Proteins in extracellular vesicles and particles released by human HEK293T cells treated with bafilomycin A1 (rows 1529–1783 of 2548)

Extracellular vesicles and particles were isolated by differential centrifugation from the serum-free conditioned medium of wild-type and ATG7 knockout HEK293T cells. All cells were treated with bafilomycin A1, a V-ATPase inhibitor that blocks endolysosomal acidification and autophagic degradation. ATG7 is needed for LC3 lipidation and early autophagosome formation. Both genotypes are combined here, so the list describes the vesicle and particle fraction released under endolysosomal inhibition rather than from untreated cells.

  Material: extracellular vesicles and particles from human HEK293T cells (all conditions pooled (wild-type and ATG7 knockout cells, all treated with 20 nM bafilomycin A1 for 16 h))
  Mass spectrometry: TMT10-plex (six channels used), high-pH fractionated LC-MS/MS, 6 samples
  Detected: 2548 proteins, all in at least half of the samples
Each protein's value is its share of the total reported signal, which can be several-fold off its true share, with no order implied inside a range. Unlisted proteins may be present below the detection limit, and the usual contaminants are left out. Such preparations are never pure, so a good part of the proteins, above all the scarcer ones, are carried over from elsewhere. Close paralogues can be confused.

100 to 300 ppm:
gene,protein_name
ARL8B,ADP-ribosylation factor-like protein 8B
ATP6AP1,V-type proton ATPase subunit S1
CHLSN,Protein cholesin
COPB1,Coatomer subunit beta
COPG1,Coatomer subunit gamma-1
CYCS,Cytochrome c
EEF1E1,Eukaryotic translation elongation factor 1 epsilon-1
HK1,Hexokinase-1
LRFN3,Leucine-rich repeat and fibronectin type-III domain-containing protein 3
MACO1,Macoilin
NIBAN2,Protein Niban 2
NUCB1,Nucleobindin-1
PGP,Glycerol-3-phosphate phosphatase
SLC35F5,Solute carrier family 35 member F5
SLC7A3,Cationic amino acid transporter 3
TMEM179B,Transmembrane protein 179B
UBE2M,NEDD8-conjugating enzyme Ubc12

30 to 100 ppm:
gene,protein_name
ABCA2,ATP-binding cassette sub-family A member 2
ABCF2,ATP-binding cassette sub-family F member 2
ABHD12,Lysophosphatidylserine lipase ABHD12
ACOT7,Cytosolic acyl coenzyme A thioester hydrolase
ACSL3,Fatty acid CoA ligase Acsl3
ACSL4,Long-chain-fatty-acid--CoA ligase 4
AGTRAP,Type-1 angiotensin II receptor-associated protein
ALDH1A1,Aldehyde dehydrogenase 1A1
ALDH7A1,Alpha-aminoadipic semialdehyde dehydrogenase
ANLN,Anillin
ANXA1,Annexin A1
AP1AR,AP-1 complex-associated regulatory protein
AP3D1,AP-3 complex subunit delta-1
ARPC2,Actin-related protein 2/3 complex subunit 2
ATG5,Autophagy protein 5
ATP11B,Phospholipid-transporting ATPase IF
ATP6V1G1,V-type proton ATPase subunit G 1
ATXN10,Ataxin-10
AURKA,Aurora kinase A
BAMBI,BMP and activin membrane-bound inhibitor homolog
BMP7,Bone morphogenetic protein 7
C1orf159,Uncharacterized protein C1orf159
C1QL4,Complement C1q-like protein 4
CAPN7,Calpain-7
CBFB,Core-binding factor subunit beta
CCDC138,Coiled-coil domain-containing protein 138
CD83,CD83 antigen
CD99,CD99 antigen
CDC27,Cell division cycle protein 27 homolog
CDCA3,Cell division cycle-associated protein 3
CDK18/CDK16/CDK17,Cyclin-dependent kinase 18
CDK5,Cyclin-dependent kinase 5
CHPT1,Cholinephosphotransferase 1
CLASP2,CLIP-associating protein 2
CLSTN3,Calsyntenin-3
CMIP,C-Maf-inducing protein
COL25A1,Collagen alpha-1(XXV) chain
COL2A1,Collagen alpha-1(II) chain
COPB2,Coatomer subunit beta'
CORO1A,Coronin-1A
COTL1,Coactosin-like protein
CSNK1G2,Casein kinase I isoform gamma-2
CSTB,Cystatin-B
CTSF,Cathepsin F
CYB5B,Cytochrome b5 type B
CYRIB,CYFIP-related Rac1 interactor B
DBN1,Drebrin
DCTPP1,dCTP pyrophosphatase 1
DCXR,L-xylulose reductase
DDHD2,Triacylglycerol hydrolase DDHD2
DDX46,Probable ATP-dependent RNA helicase DDX46
DLG1/DLG2,Disks large homolog 1
DLST,"Dihydrolipoyllysine-residue succinyltransferase component of 2-oxoglutarate dehydrogenase complex, mitochondrial"
DNAJB1,DnaJ homolog subfamily B member 1
DPM1,Dolichol-phosphate mannosyltransferase subunit 1
EDNRB,Endothelin receptor type B
EFCAB14,EF-hand calcium-binding domain-containing protein 14
EFNB2,Ephrin-B2
EGFLAM,Pikachurin
EIF4A3,Eukaryotic initiation factor 4A-III
EIF5B,Eukaryotic translation initiation factor 5B
ELOC,Elongin-C
ENTPD4,Ectonucleoside triphosphate diphosphohydrolase 4
EPS15L1,Epidermal growth factor receptor substrate 15-like 1
ERP29,Endoplasmic reticulum resident protein 29
ETF1,Eukaryotic peptide chain release factor subunit 1
ETFA,"Electron transfer flavoprotein subunit alpha, mitochondrial"
FABP5,Fatty acid-binding protein 5
FAF2,FAS-associated factor 2
FAS,Tumor necrosis factor receptor superfamily member 6
FAU,Ubiquitin-like FUBI-ribosomal protein eS30 fusion protein
FNDC10,Fibronectin type III domain-containing protein 10
FXR1,RNA-binding protein FXR1
GALNT13,Polypeptide N-acetylgalactosaminyltransferase 13
GALNT16,Polypeptide N-acetylgalactosaminyltransferase 16
GMPS,GMP synthase [glutamine-hydrolyzing]
GNAO1,Guanine nucleotide-binding protein G(o) subunit alpha
GNG10,Guanine nucleotide-binding protein G(I)/G(S)/G(O) subunit gamma-10
GPRC5B,G-protein coupled receptor family C group 5 member B
GPRIN1,G protein-regulated inducer of neurite outgrowth 1
GRHPR,Glyoxylate reductase/hydroxypyruvate reductase
GRWD1,Glutamate-rich WD repeat-containing protein 1
HADHA,"Trifunctional enzyme subunit alpha, mitochondrial"
HEBP1,Heme-binding protein 1
HLA-F,"HLA class I histocompatibility antigen, alpha chain F"
HMGCS1,"Hydroxymethylglutaryl-CoA synthase, cytoplasmic"
HNRNPAB,Heterogeneous nuclear ribonucleoprotein A/B
HPCAL1,Hippocalcin-like protein 1
HS6ST1,Heparan-sulfate 6-O-sulfotransferase 1
HSPE1,"10 kDa heat shock protein, mitochondrial"
HYAL2,Hyaluronidase-2
IL1RAP,Interleukin-1 receptor accessory protein
IQCN,IQ domain-containing protein N
JAM2,Junctional adhesion molecule B
KCNJ12/KCNJ18,ATP-sensitive inward rectifier potassium channel 12
KCNQ5,Potassium voltage-gated channel subfamily KQT member 5
KHDRBS1,"KH domain-containing, RNA-binding, signal transduction-associated protein 1"
KPNA1,Importin subunit alpha-5
LAMB2,Laminin subunit beta-2
LANCL1,Glutathione S-transferase LANCL1
LMBRD2,G-protein coupled receptor-associated protein LMBRD2
LMNB1,Lamin-B1
LRATD2,Protein LRATD2
LRFN1,Leucine-rich repeat and fibronectin type III domain-containing protein 1
LRSAM1,E3 ubiquitin-protein ligase LRSAM1
LYPLAL1,Lysophospholipase-like protein 1
MAN2A1,Alpha-mannosidase 2
MANSC1,MANSC domain-containing protein 1
MAPK1IP1L,MAPK-interacting and spindle-stabilizing protein-like
MARVELD2,MARVEL domain-containing protein 2
MBTPS2,Membrane-bound transcription factor site-2 protease
MCM4,DNA replication licensing factor MCM4
MCM7,DNA replication licensing factor MCM7
MCOLN2,Mucolipin-2
MFN1,Mitofusin-1
MICALL1,MICAL-like protein 1
MLF2,Myeloid leukemia factor 2
MOXD1,DBH-like monooxygenase protein 1
MRE11,Double-strand break repair protein MRE11
MYO1B,Unconventional myosin-Ib
NCK1,SH2/SH3 adapter protein NCK1
NOMO1/NOMO3/NOMO2,BOS complex subunit NOMO1
NOP16,Nucleolar protein 16
NOP2,28S rRNA (cytosine(4447)-C(5))-methyltransferase
NOSIP,Nitric oxide synthase-interacting protein
NPTN,Neuroplastin
NSG1,Neuronal vesicle trafficking-associated protein 1
NSUN2,RNA cytosine C(5)-methyltransferase NSUN2
NTPCR,Cancer-related nucleoside-triphosphatase
NUDT21,Cleavage and polyadenylation specificity factor subunit 5
NUMB/NUMBL,Protein numb homolog
OCIAD1,OCIA domain-containing protein 1
OSBP,Oxysterol-binding protein 1
PACSIN2,Protein kinase C and casein kinase substrate in neurons protein 2
PAFAH1B2,Platelet-activating factor acetylhydrolase IB subunit alpha2
PDLIM1,PDZ and LIM domain protein 1
PDLIM5,PDZ and LIM domain protein 5
PDLIM7,PDZ and LIM domain protein 7
PGM3,Phosphoacetylglucosamine mutase
PI4KA,Phosphatidylinositol 4-kinase alpha
PIK3R2,Phosphatidylinositol 3-kinase regulatory subunit beta
PIK3R3,Phosphatidylinositol 3-kinase regulatory subunit gamma
PIP5K1A,Phosphatidylinositol 4-phosphate 5-kinase type-1 alpha
PKN2,Serine/threonine-protein kinase N2
PLCG1,"1-phosphatidylinositol 4,5-bisphosphate phosphodiesterase gamma-1"
PLD1,Phospholipase D1
PLD2,Phospholipase D2
PLOD1,"Procollagen-lysine,2-oxoglutarate 5-dioxygenase 1"
POLR2E,"DNA-directed RNA polymerases I, II, and III subunit RPABC1"
POLR3A/POLR1A,DNA-directed RNA polymerase III subunit RPC1
PPIH,Peptidyl-prolyl cis-trans isomerase H
PPT1,Palmitoyl-protein thioesterase 1
PRRG1,Transmembrane gamma-carboxyglutamic acid protein 1
PSMA4,Proteasome subunit alpha type-4
PSMB5,Proteasome subunit beta type-5
PSMB6,Proteasome subunit beta type-6
PSMD6,26S proteasome non-ATPase regulatory subunit 6
PSME2,Proteasome activator complex subunit 2
PTMA,Prothymosin alpha
PTPN1,Tyrosine-protein phosphatase non-receptor type 1
PTPRG,Receptor-type tyrosine-protein phosphatase gamma
PUM3,Pumilio homolog 3
PVR,Poliovirus receptor
QPCTL,Glutaminyl-peptide cyclotransferase-like protein
RAB23,Ras-related protein Rab-23
RAB32,Ras-related protein Rab-32
RBM14,RNA-binding protein 14
RCC2,Protein RCC2
REEP5,Receptor expression-enhancing protein 5
RHBDF2,Inactive rhomboid protein 2
RNF13,E3 ubiquitin-protein ligase RNF13
RNF19B,E3 ubiquitin-protein ligase RNF19B
RNFT1,E3 ubiquitin-protein ligase RNFT1
RNH1,Ribonuclease inhibitor
RPL36A,Large ribosomal subunit protein eL42
RPS29,Small ribosomal subunit protein uS14
RTL8A/RTL8C,Retrotransposon Gag-like protein 8A
RUSC1,AP-4 complex accessory subunit RUSC1
SACM1L,Phosphatidylinositol-3-phosphatase SAC1
SCARF2,Scavenger receptor class F member 2
SDC1,Syndecan-1
SEC22B,Vesicle-trafficking protein SEC22b
SEC61B,Protein transport protein Sec61 subunit beta
SEPTIN11,Septin-11
SEPTIN9,Septin-9
SHC1,SHC-transforming protein 1
SLC10A4,Sodium/bile acid cotransporter 4
SLC16A2,Monocarboxylate transporter 8
SLC17A5,Sialin
SLC35A1,CMP-sialic acid transporter
SLC35F2,Solute carrier family 35 member F2
SLC38A9,Neutral amino acid transporter 9
SLC39A1,Zinc transporter ZIP1
SMAD6,Mothers against decapentaplegic homolog 6
SNAP29,Synaptosomal-associated protein 29
SNRNP70,U1 small nuclear ribonucleoprotein 70 kDa
SNRPC,U1 small nuclear ribonucleoprotein C
SNX11,Sorting nexin-11
SNX4,Sorting nexin-4
SPPL2B,Signal peptide peptidase-like 2B
SPPL3,Signal peptide peptidase-like 3
SPRYD7,SPRY domain-containing protein 7
SRGAP2/SRGAP2B/SRGAP2C,SLIT-ROBO Rho GTPase-activating protein 2
SRSF2,Serine/arginine-rich splicing factor 2
ST3GAL2,"CMP-N-acetylneuraminate-beta-galactosamide-alpha-2,3-sialyltransferase 2"
ST3GAL6,"Type 2 lactosamine alpha-2,3-sialyltransferase"
SUGT1,Protein SGT1 homolog
SULF2,Extracellular sulfatase Sulf-2
SYNGR1,Synaptogyrin-1
SYT2,Synaptotagmin-2
TCAF1,TRPM8 channel-associated factor 1
TCOF1,Treacle protein
TESC,Calcineurin B homologous protein 3
TGFBI,Transforming growth factor-beta-induced protein ig-h3
THRAP3,Thyroid hormone receptor-associated protein 3
TIPRL,TIP41-like protein
TMBIM1,Protein lifeguard 3
TMEM100,Transmembrane protein 100
TMEM222,Transmembrane protein 222
TMEM98,Transmembrane protein 98
TNFRSF11A,Tumor necrosis factor receptor superfamily member 11A
TRIM25,E3 ubiquitin/ISG15 ligase TRIM25
TRMT112,Multifunctional methyltransferase subunit TRM112-like protein
TUBB2B/TUBB2A,Tubulin beta-2B chain
TXNDC12,Thioredoxin domain-containing protein 12
U2AF1/U2AF1L4,Splicing factor U2AF 35 kDa subunit
UBE2I,SUMO-conjugating enzyme UBC9
UBQLN2,Ubiquilin-2
ULBP2/RAET1L/RAET1G,UL16-binding protein 2
UNC45A,Protein unc-45 homolog A
VPS37C,Vacuolar protein sorting-associated protein 37C
WASH3P/WASH2P/WASH6P,Putative WAS protein family homolog 3
WDSUB1,"WD repeat, SAM and U-box domain-containing protein 1"
WLS,Protein wntless homolog
WNT5B,Protein Wnt-5b
XRCC1,DNA repair protein XRCC1
YTHDC2,3'-5' RNA helicase YTHDC2
ZDHHC2,Palmitoyltransferase ZDHHC2